# RHTO_04675 (Hva1_TUDOR domain-containing protein) in Rhodotorula toruloides

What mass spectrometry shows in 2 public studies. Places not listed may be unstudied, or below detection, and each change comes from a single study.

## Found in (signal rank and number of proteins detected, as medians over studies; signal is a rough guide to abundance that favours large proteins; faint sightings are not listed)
* cultured cells	rank 1100 of 2000 (1 study)

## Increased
* Rhodotorula toruloides cells grown on xylose in batch bioreactors | 120 h stationary phase vs 48 h exponential phase | 7.3× (n=3)
* Rhodotorula toruloides cells grown on xylose in batch bioreactors | 168 h late stationary phase vs 48 h exponential phase | 7.8× (n=3)
* Rhodotorula toruloides cells grown on xylose in batch bioreactors | adapted strain with 20 mmol/L H2O2 (171 h) vs parental strain without H2O2 (168 h), both in late stationary phase | 2.4× (n=3)